== 4-Hydroxybenzoic acid ==

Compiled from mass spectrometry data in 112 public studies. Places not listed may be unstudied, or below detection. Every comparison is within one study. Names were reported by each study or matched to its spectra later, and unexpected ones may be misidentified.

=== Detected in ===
  urine (Homo sapiens) — 9 studies
  feces (Homo sapiens) — 8 studies
  blood plasma (Homo sapiens) — 6 studies
  blood serum (Mus musculus) — 6 studies
  blood plasma (Mus musculus) — 4 studies
  cultured cells (Escherichia coli) — 3 studies
  blood serum (Homo sapiens) — 3 studies
  cecal contents (Mus musculus) — 3 studies
  urine (Mus musculus) — 3 studies
  saliva (Homo sapiens) — 2 studies
  urine (Mus musculus with Clostridium sporogenes) — 2 studies
  heart (Mus musculus) — 2 studies
  kidney (Mus musculus) — 2 studies
  cecum (Mus musculus) — 2 studies
  liver (Mus musculus) — 2 studies
  cultured cells (Saccharomyces cerevisiae) — 2 studies
  cultured cells (Acinetobacter johnsonii) — 1 study
  cultured cells (Acinetobacter radioresistens) — 1 study
  eggs (Aedes albopictus) — 1 study
  edible part (Allium cepa) — 1 study
  bulb (Allium sativum) — 1 study
  inflorescence (Arabidopsis thaliana) — 1 study
  leaf (Arabidopsis thaliana) — 1 study
  root (Arabidopsis thaliana) — 1 study
  cultured cells (Auxenochlorella protothecoides) — 1 study
  plant tissue (Bassia scoparia) — 1 study
  edible part (Beta vulgaris) — 1 study
  whole animal (Caenorhabditis elegans) — 1 study
  duodenum (Canis lupus familiaris) — 1 study
  ileum (Canis lupus familiaris) — 1 study
  colon (Canis lupus familiaris) — 1 study
  rectum (Canis lupus familiaris) — 1 study
  blood serum (Canis lupus familiaris) — 1 study
  feces (Canis lupus familiaris) — 1 study
  edible part (Capsicum annuum) — 1 study
  protonema (Ceratodon purpureus) — 1 study
  edible part (Cicer arietinum) — 1 study
  plant tissue (Clematis chinensis) — 1 study
  larva (Danio rerio) — 1 study
  edible part (Daucus carota) — 1 study
  whole body (Drosophila melanogaster) — 1 study
  head (Drosophila melanogaster) — 1 study
  larva (Duponchelia fovealis) — 1 study
  fruit (Eriobotrya japonica) — 1 study
  biofilm (Escherichia coli) — 1 study
  feces (Felis catus) — 1 study
  edible part (Fragaria x ananassa) — 1 study
  fruit (Fragaria x ananassa) — 1 study
  edible part (Glycine max) — 1 study
  scalp (Homo sapiens) — 1 study
  sputum (Homo sapiens) — 1 study
  BeWo cells (Homo sapiens) — 1 study
  muscle (Homo sapiens) — 1 study
  liver (Homo sapiens) — 1 study
  feces (Homo sapiens with microbial community) — 1 study
  fibroblasts (Homo sapiens) — 1 study
  cerebrospinal fluid (Homo sapiens) — 1 study
  jejunum lumen (Homo sapiens) — 1 study
  xenograft tumor (Homo sapiens with Mus musculus) — 1 study
  intestinal lumen (Homo sapiens) — 1 study
  stool (Homo sapiens) — 1 study
  blood (Homo sapiens) — 1 study
  MIA PaCa-2 cells (Homo sapiens) — 1 study
  HEK293T cells (Homo sapiens) — 1 study
  A-498 cells (Homo sapiens) — 1 study
  UMRC-2 cells (Homo sapiens) — 1 study
  UMRC-6 cells (Homo sapiens) — 1 study
  edible part (Lactuca sativa) — 1 study
  leaf (Lactuca sativa) — 1 study
  plant tissue (Lygodium japonicum) — 1 study
  liver (Macaca fascicularis) — 1 study
  blood serum (Macaca fascicularis) — 1 study
  hepatic portal vein serum (Macaca fascicularis) — 1 study
  edible part (Malus domestica) — 1 study
  NIH-3T3 cells (Mus musculus) — 1 study
  cecal contents (Mus musculus with Clostridioides difficile) — 1 study
  cecal contents (Mus musculus with Clostridium sporogenes) — 1 study
  feces (Mus musculus with Clostridium sporogenes) — 1 study
  cecal contents (Mus musculus with Bacteroides thetaiotaomicron with Clostridium sporogenes with Escherichia coli) — 1 study
  cecal contents (Mus musculus with Bacteroides thetaiotaomicron with Clostridium sporogenes with Escherichia coli with Clostridioides difficile) — 1 study
  urine (Mus musculus with Bacteroides thetaiotaomicron with Collinsella aerofaciens with Eubacterium rectale with Parabacteroides distasonis with Edwardsiella tarda) — 1 study
  urine (Mus musculus with Bacteroides thetaiotaomicron with Collinsella aerofaciens with Eubacterium rectale with Parabacteroides distasonis with Edwardsiella tarda with Clostridium sporogenes) — 1 study
  urine (Mus musculus with Bacteroides thetaiotaomicron) — 1 study
  urine (Mus musculus with Citrobacter portucalensis) — 1 study
  hippocampus (Mus musculus) — 1 study
  hypothalamus (Mus musculus) — 1 study
  medulla (Mus musculus) — 1 study
  midbrain (Mus musculus) — 1 study
  olfactory bulb (Mus musculus) — 1 study
  pons (Mus musculus) — 1 study
  thalamus (Mus musculus) — 1 study
  basal ganglia (Mus musculus) — 1 study
  stress erythroid progenitors (Mus musculus) — 1 study
  cecum (Mus musculus with Escherichia coli) — 1 study
  hematopoietic stem and progenitor cells (Mus musculus) — 1 study
  heart ventricle (Mus musculus) — 1 study
  skeletal muscle (Mus musculus) — 1 study
  subcutaneous adipose tissue (Mus musculus) — 1 study
  CD8+ T cells (Mus musculus) — 1 study
  spleen (Mus musculus) — 1 study
  colon contents (Mus musculus) — 1 study
  colon mucosa (Mus musculus) — 1 study
  bladder (Mus musculus) — 1 study
  quadriceps muscle (Mus musculus) — 1 study
  pancreas (Mus musculus) — 1 study
  tongue (Mus musculus) — 1 study
  brain (Mus musculus) — 1 study
  lung (Mus musculus) — 1 study
  feces (Mus musculus) — 1 study
  feces (Mus musculus with Limosilactobacillus reuteri) — 1 study
  edible part (Musa acuminata) — 1 study
  edible part (Ocimum basilicum) — 1 study
  leaf (Ocimum basilicum) — 1 study
  edible part (Olea europaea) — 1 study
  plant tissue (Persicaria chinensis) — 1 study
  edible part (Phaseolus vulgaris) — 1 study
  infected red blood cells (Plasmodium falciparum with Homo sapiens) — 1 study
  fruit (Prunus armeniaca) — 1 study
  edible part (Prunus persica) — 1 study
  edible part (Pyrus communis) — 1 study
  amniotic fluid (Rattus norvegicus) — 1 study
  heart (Rattus norvegicus) — 1 study
  liver (Rattus norvegicus) — 1 study
  blood serum (Rattus norvegicus) — 1 study
  plant tissue (Rostellularia procumbens) — 1 study
  cultured cells (Salmonella enterica) — 1 study
  adult female worms (Schistosoma mansoni) — 1 study
  edible part (Solanum lycopersicum) — 1 study
  fruit (Solanum lycopersicum) — 1 study
  edible part (Solanum tuberosum) — 1 study
  edible part (Spinacia oleracea) — 1 study
  cultured cells (Streptococcus gordonii) — 1 study
  cultured cells (Streptococcus mutans) — 1 study
  cultured cells (Streptococcus oralis) — 1 study
  feces (Sus scrofa) — 1 study
  feces (Sus scrofa with Escherichia coli) — 1 study
  blood plasma (Tamiasciurus hudsonicus) — 1 study
  tail (Xenopus tropicalis) — 1 study
  leaf (Zea mays) — 1 study
  edible part (Zea mays) — 1 study
  gut (microbial community with Mus musculus) — 1 study
  cecal microbiota (microbial community) — 1 study
  feces (microbial community with Canis lupus familiaris) — 1 study
  feces (microbial community with Homo sapiens) — 1 study

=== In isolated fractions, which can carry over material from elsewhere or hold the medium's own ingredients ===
  cultured cells, culture medium (Acinetobacter johnsonii) — 1 study
  cultured cells, culture medium (Acinetobacter radioresistens) — 1 study
  cultured cells, culture medium (Acutalibacter muris) — 1 study
  cultured cells, culture medium (Akkermansia muciniphila) — 1 study
  cultured cells, culture medium (Bacteroides caecimuris) — 1 study
  cultured cells, culture medium (Bifidobacterium animalis) — 1 study
  cultured cells, culture medium (Blautia coccoides) — 1 study
  cultured cells, culture medium (Clostridium innocuum) — 1 study
  cultured cells, culture medium (Eggerthella lenta) — 1 study
  cultured cells, culture medium (Enterocloster clostridioformis) — 1 study
  cultured cells, culture medium (Enterococcus faecalis) — 1 study
  cultured cells, culture medium (Escherichia coli) — 1 study
  cultured cells, culture medium (Flavonifractor plautii) — 1 study
  BeWo cells, culture medium (Homo sapiens) — 1 study
  cardiac fibroblasts, culture medium (Homo sapiens) — 1 study
  cultured cells, culture medium (Limosilactobacillus reuteri) — 1 study
  cultured cells, culture medium (Muribaculum intestinale) — 1 study
  culture medium (Mus musculus) — 1 study
  cultured cells, culture medium (Phaeodactylum tricornutum) — 1 study
  cultured cells, culture medium (Turicimonas muris) — 1 study
  reactor water, culture medium (microbial community) — 1 study

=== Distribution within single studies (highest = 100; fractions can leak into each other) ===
  Canis lupus familiaris: rectum 100, colon 43, ileum 38, duodenum 14

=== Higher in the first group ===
  simplified microbiota colonization vs germ-free [cecum content of 12-week-old mice]: 11× (n=8)
  SPF microbiota colonization vs germ-free [cecum content of 12-week-old mice]: 19× (n=7)
  fiber-rich vs fiber-free diet, both colonized with 14SM [cecal contents of BALB/c mice colonized with a 14-member synthetic human gut microbiota]: quantified only in 14SM fiber-rich (n=4)
  ridA Rid2 Rid7 triple knockout vs wild type [Salmonella enterica cells grown in M9 minimal medium]: 2.2× (n=6)
  12 days vs 0 days after inoculation [spent medium from axenic Phaeodactylum tricornutum cultures]: 99× (n=4)
  Enterococcus faecalis culture vs uninoculated medium [culture supernatant of Enterococcus faecalis grown anaerobically in modified BHI broth vs uninoculated modified BHI broth processed like culture supernatants]: 1.5× (n=4)
  MOPS rich medium vs MOPS minimal medium, growth stages pooled [Escherichia coli BW25113 cells grown in MOPS rich medium vs Escherichia coli BW25113 cells grown in MOPS minimal medium with glucose]: 5.4× (n=12)
  SLC1A1 knockout vs non-targeting control guide [human UMRC-6 clear cell renal carcinoma cells expressing CRISPR guides]: 2.5× (n=3)
  six-member bacterial community vs germ-free [urine of adult male Swiss Webster mice]: 1.7× (n=3)
  Clostridium sporogenes mono-colonization vs germ-free [urine of adult male Swiss Webster mice]: 3.8× (n=3)
  conventional microbiota vs germ-free [urine of adult male Swiss Webster mice]: 2.4× (n=3)

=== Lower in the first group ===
  diabetic vs healthy, both fasted [serum of pet dogs]: 2× (n=9)
  low-fiber purified diet vs chow, both with anti-PD-1 [serum of female C57BL/6J mice bearing subcutaneous tumors]: 4.1× (n=8)
  restraint stress (collected 45 min later) vs naive [caecal contents of adult male conventional C57BL/6J mice]: 2.2× (n=7)
  5% D-tagatose vs no D-tagatose, both with 0.2% glucose [Streptococcus gordonii DL1 cells grown in chemically defined medium with 0.2% glucose]: 2.3× (n=4)
  clindamycin with placebo (days 26-28) vs baseline [feces of healthy adult domestic shorthair cats]: 6× (n=8)
  clindamycin with synbiotic (days 26-28) vs baseline [feces of healthy adult domestic shorthair cats]: 7.9× (n=8)
  clindamycin with placebo (end of 21-day treatment) vs baseline [feces of healthy adult domestic shorthair research cats]: 3.9× (n=4)
  day 6 vs day -1 in sham-dosed controls [feces of weaned piglets]: 7× (n=4)
  DSS plus GOS and L. reuteri vs DSS alone [feces of 8-week-old male C57BL/6 mice]: 3.5× (n=6)
  ischemia-reperfusion injury vs sham [kidney of adult male C57BL/6 mice 21 days after unilateral renal surgery]: 5.3× (n=4)
  fldC mutant vs wild-type Clostridium sporogenes colonization [urine of germ-free Swiss Webster mice mono-colonized with Clostridium sporogenes]: 6.5× (n=3)